PTDSS2 (Phosphatidylserine synthase 2) in Homo sapiens (entries 1 to 186 of 373)

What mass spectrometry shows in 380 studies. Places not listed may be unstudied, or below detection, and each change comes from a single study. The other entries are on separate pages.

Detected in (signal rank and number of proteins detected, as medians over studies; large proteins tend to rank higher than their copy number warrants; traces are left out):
iPSC-derived dopaminergic neurons | #180 of 8800 (1 study)
placenta barrier model | #310 of 7000 (1 study)
tonsil | #830 of 5000 (1 study)
perirhinal cortex | #1200 of 4900 (1 study)
sperm | #1300 of 5000 (5 studies, 450 to 1600)
CA1 region of hippocampus | #1500 of 5300 (1 study)
astrocytes | #1600 of 5600 (1 study)
astrocytes (Homo sapiens with Human immunodeficiency virus 1 with Severe acute respiratory syndrome coronavirus 2) | #1700 of 5600 (1 study)
LGG275 astrocytoma cells | #1700 of 5300 (1 study)
astrocytes (Homo sapiens with Severe acute respiratory syndrome coronavirus 2) | #1800 of 5600 (1 study)
SUIT-2.028 cells | #1000 of 1700 (1 study)
olfactory bulb | #1400 of 3300 (1 study)
blood outgrowth endothelial cells | #2400 of 8300 (1 study)
KM12C cells | #2200 of 6800 (1 study)
kidney endothelial cells | #2400 of 8500 (1 study)
NCI-H660 cells | #2600 of 9500 (1 study)
2-cell embryo | #2100 of 6100 (1 study)
iPSC-derived neurons | #2300 of 7600 (2 studies, 1400 to 3300)
lung endothelial cells | #2500 of 8500 (1 study)
iPSC-derived macrophages | #2700 of 9100 (1 study)
brainstem | #1800 of 4000 (1 study)
KM12SM cells | #2300 of 6700 (1 study)
cardiac endothelial cells | #2700 of 8400 (1 study)
induced neurons | #2600 of 7600 (3 studies, 1700 to 3300)
diffuse intrinsic pontine glioma cells | #1800 of 3800 (1 study)
hepatic stellate cells | #2400 of 6400 (1 study)
glioblastoma | #2400 of 6400 (3 studies, 2200 to 5400)
germinal vesicle oocytes | #2400 of 6000 (1 study)
PANC-1 cells | #2600 of 7200 (4 studies, 2000 to 2800)
glioblastoma stem cells | #1500 of 2500 (1 study)
liver endothelial cells | #2800 of 8400 (1 study)
hippocampus | #2100 of 4700 (2 studies, 1500 to 2800)
mammary xenograft tumor (Homo sapiens with Mus musculus) | #2900 of 8100 (1 study)
SW1463 cells | #3000 of 8600 (1 study)
liver sinusoidal endothelial cells | #2700 of 6800 (1 study)
tumor pericytes | #2400 of 5600 (1 study)
medulloblastoma | #2900 of 7700 (2 studies, 2600 to 3200)
limbal epithelial stem cells | #2100 of 4100 (1 study)
Patu-T cells | #1800 of 2800 (1 study)
blood platelets | #2100 of 3700 (2 studies)
aortic endothelial cells | #3200 of 8600 (1 study)
HFE145 cells | #1700 of 2400 (1 study)
brain endothelial cells | #3200 of 8500 (1 study)
fibroblasts | #3000 of 7600 (1 study)
white matter | #2900 of 6900 (1 study)
LM2 cells | #3000 of 7100 (1 study)
anterior lens capsule | #2600 of 5500 (1 study)
22Rv1 cells | #2800 of 6300 (4 studies, 1400 to 4200)
medulloblastoma tumor | #3200 of 8300 (1 study)
iPSC-derived astrocytes | #3000 of 6800 (4 studies, 1900 to 4500)
iPSC-derived podocytes | #2100 of 3400 (1 study)
K562 cells | #3000 of 7000 (9 studies, middle half 2600 to 3600)
induced hepatocytes | #2800 of 5900 (1 study)
HUVEC | #3400 of 8500 (3 studies, 2800 to 4200)
PC-3 cells | #3100 of 7200 (6 studies, 2100 to 4600)
cardiac microtissue | #2100 of 3300 (1 study)
iPSC-derived cardiomyocytes | #2900 of 6000 (5 studies, 2000 to 3800)
iPSC-derived endothelial cells | #3000 of 6700 (1 study)
SK-MEL-2 cells | #3000 of 6600 (1 study)
EBC-1 cells | #3200 of 7100 (1 study)
brain | #2300 of 3700 (2 studies, 1800 to 2800)
HCT-15 cells | #2800 of 5400 (1 study)
cultured adipocytes | #2900 of 6000 (1 study)
bladder cancer cell lines | #2700 of 4900 (1 study)
K029A cells | #3000 of 6300 (1 study)
MDA-MB-231-LM2 cells | #2900 of 5600 (1 study)
skeletal muscle | #2700 of 4900 (2 studies, 2600 to 2800)
endothelial colony forming cells | #3500 of 8300 (1 study)
iPSC-derived cortical neurons | #2600 of 4600 (1 study)
RKO cells | #3300 of 7300 (3 studies, 3300 to 4500)
cultured breast cell line | #3300 of 6900 (1 study)
SW620 cells | #3200 of 6800 (3 studies, 2200 to 5000)
brain organoids (Homo sapiens with Oropouche virus) | #2800 of 5200 (1 study)
MIA PaCa-2 cells | #3400 of 7700 (2 studies, 2900 to 4000)
brain microvascular endothelial cells | #3200 of 6500 (2 studies, 2700 to 3700)
pericytes | #3200 of 6500 (1 study)
CD4+ T cells | #3500 of 7700 (1 study)
induced pluripotent stem cells | #3500 of 7800 (8 studies, middle half 2900 to 4500)
HAP1 cells | #3300 of 7100 (7 studies, 2400 to 5000)
BLM cells | #3500 of 7700 (1 study)
BT-20 cells | #2500 of 4000 (1 study)
kidney | #2600 of 4200 (2 studies, 2600 to 2700)
iPSC-derived astrocytes (Homo sapiens with JC polyomavirus) | #3500 of 7600 (1 study)
RD cells | #3600 of 7700 (2 studies, 3500 to 3700)
A549-ACE2 cells | #3100 of 5700 (1 study)
LNCaP cells | #3300 of 6600 (3 studies, 2400 to 3900)
exocrine pancreas | #3100 of 5800 (2 studies, 2500 to 3700)
H460 cells | #3300 of 6500 (1 study)
iPSC-derived midbrain dopaminergic neurons | #3400 of 6800 (2 studies, 3000 to 3700)
DLD-1 cells | #4000 of 9300 (2 studies, 3900 to 4000)
QBI-293 cells | #3500 of 7000 (1 study)
HCCLM3 cells | #3200 of 5800 (1 study)
Hs 578T cells | #3200 of 5800 (1 study)
MEL202 R625G-DEG cells | #3700 of 7900 (1 study)
A549 cells | #3600 of 7200 (17 studies, middle half 3300 to 4100)
valve interstitial cells | #3700 of 7600 (1 study)
HEK293A cells | #2800 of 4400 (1 study)
SK-BR-3 cells | #3200 of 5600 (1 study)
HL-60 cells | #3200 of 5500 (2 studies, 2900 to 3400)
heart left ventricle | #3100 of 5500 (1 study)
hepatocytes | #3100 of 5200 (2 studies, 2800 to 3300)
N/TERT-1 keratinocytes | #3500 of 6900 (1 study)
organotypic epidermis | #3500 of 6700 (1 study)
MDA-MB-231 cells | #3400 of 6200 (11 studies, middle half 3200 to 3800)
A549-ACE2 cells (Homo sapiens with Severe acute respiratory syndrome-related coronavirus) | #3300 of 5700 (1 study)
A549-ACE2 cells (Homo sapiens with Severe acute respiratory syndrome coronavirus 2) | #3300 of 5700 (1 study)
KM12 cells | #3600 of 6700 (1 study)
pancreatic cancer cells | #2700 of 4000 (1 study)
iPSC-derived retinal pigment epithelium | #3800 of 7600 (1 study)
pericytes (Homo sapiens with Human immunodeficiency virus 1 with Severe acute respiratory syndrome coronavirus 2) | #3500 of 6500 (1 study)
microglia | #3700 of 7200 (1 study)
HepG2 cells | #4000 of 8200 (9 studies, middle half 3300 to 4600)
MCF10A cells | #3600 of 6800 (4 studies, 2700 to 5900)
RH36 cells | #2900 of 4300 (1 study)
cerebral organoids | #3800 of 7200 (4 studies, 3100 to 5200)
HEL cells | #3300 of 5500 (1 study)
patient-derived tumoroids | #3600 of 6600 (1 study)
HMC3 cells | #4000 of 8100 (2 studies, 2700 to 5300)
prostate cancer cells | #4400 of 9600 (1 study)
granulosa cells | #3100 of 4600 (1 study)
HEK293T cells | #3800 of 7000 (13 studies, middle half 3100 to 4900)
pericytes (Homo sapiens with Severe acute respiratory syndrome coronavirus 2) | #3700 of 6500 (1 study)
HEK293 cells | #3800 of 7200 (21 studies, middle half 2500 to 4500)
glioma stem cells | #4200 of 8500 (2 studies, 3900 to 4500)
NT2-D1 cells | #3100 of 4800 (1 study)
iPSC-derived cardiac cells | #3800 of 6800 (1 study)
trophectoderm-like cells | #4200 of 8600 (1 study)
bronchial epithelial cells | #3400 of 5500 (1 study)
bronchial epithelial cells (Homo sapiens with Severe acute respiratory syndrome-related coronavirus) | #3400 of 5400 (1 study)
DKFZ-BT66 cells | #3500 of 5700 (1 study)
retinal pigment epithelium | #3900 of 7100 (1 study)
NCI-H2030 cells | #3600 of 6200 (1 study)
AML cells | #3600 of 6000 (1 study)
HT-29 cells | #4200 of 8300 (4 studies, 960 to 4600)
ARPE-19 cells | #3700 of 6600 (2 studies, 2200 to 5300)
melanoma | #4000 of 7400 (2 studies, 3900 to 4100)
dermal fibroblasts | #3500 of 5800 (3 studies, 2400 to 4900)
HCT116 cells | #4000 of 7400 (9 studies, middle half 3200 to 4200)
A375 cells | #4300 of 8500 (2 studies, 3200 to 5400)
UM-UC-3 cells | #3400 of 5200 (1 study)
cultured cancer cells | #4300 of 8300 (1 study)
AsPC-1 cells | #3900 of 6700 (1 study)
cortical organoids | #3700 of 6100 (1 study)
MV4-11 cells | #4100 of 7400 (3 studies, 4000 to 4200)
HUVEC-CS cells | #3600 of 5900 (1 study)
hippocampal graft (Homo sapiens with Mus musculus) | #4100 of 7600 (1 study)
bronchial epithelial cells (Homo sapiens with Severe acute respiratory syndrome coronavirus 2) | #3500 of 5400 (1 study)
SW480 cells | #4200 of 7900 (5 studies, 2000 to 5000)
skin fibroblasts | #4100 of 7300 (2 studies, 2200 to 6000)
OV231 cells | #4000 of 7200 (1 study)
HFFF-TERT fibroblasts (Homo sapiens with Vaccinia virus) | #4000 of 6900 (2 studies, 2900 to 5100)
interventricular septum | #3500 of 5400 (1 study)
SUM159PT cells | #3600 of 5600 (1 study)
Huh7 cells (Homo sapiens with Severe acute respiratory syndrome coronavirus 2) | #4200 of 7600 (1 study)
thoracic aorta | #4000 of 6800 (1 study)
SaOS-2 cells | #4100 of 7000 (1 study)
breast | #4200 of 7300 (1 study)
Flp-In T-REx 293 cells | #4500 of 8300 (1 study)
jejunal enteroids | #4000 of 6700 (1 study)
Huh7 cells | #4300 of 7600 (5 studies, 1900 to 5900)
A549 cells (Homo sapiens with Human adenovirus C serotype 5) | #3700 of 5600 (1 study)
HaCaT cells (Homo sapiens with Human alphaherpesvirus 1) | #4000 of 6600 (1 study)
HT-1080 cells | #4600 of 8500 (2 studies, 4300 to 4800)
gastric cancer cell lines | #4300 of 7500 (1 study)
prostate cancer organoids | #4200 of 7100 (1 study)
liver spheroids | #3800 of 5900 (1 study)
HFFF-TERT fibroblasts | #4100 of 6900 (2 studies, 3000 to 5300)
differentiated neural progenitor cells | #3900 of 5900 (1 study)
colorectal cancer organoids | #4000 of 6400 (1 study)
RCC4 cells | #4000 of 6300 (1 study)
293T cells (Homo sapiens with Severe acute respiratory syndrome coronavirus 2) | #4400 of 7600 (1 study)
293T cells | #4400 of 7600 (1 study)
A673 cells | #4000 of 6300 (1 study)
monocyte-derived macrophages | #4000 of 6300 (2 studies, 3800 to 4200)
telencephalic organoids | #3900 of 5900 (1 study)
DKFZ-BT40 cells | #3800 of 5600 (1 study)
D283 Med cells | #5000 of 9600 (1 study)
SU.86.86 cells | #4600 of 7900 (1 study)
TEX cells | #4300 of 6800 (1 study)
IMR-90 cells | #4500 of 7500 (1 study)
PSN1 cells | #4900 of 8900 (1 study)
SK-MEL-28 cells | #5500 of 11000 (1 study)
skin organoid epidermis | #4400 of 7100 (1 study)
MEG-01 cells | #4500 of 7300 (2 studies, 4200 to 4900)
A549 cells (Homo sapiens with Influenza A virus) | #4900 of 8800 (2 studies, 4800 to 5000)
T-REx-293 cells | #5000 of 8900 (1 study)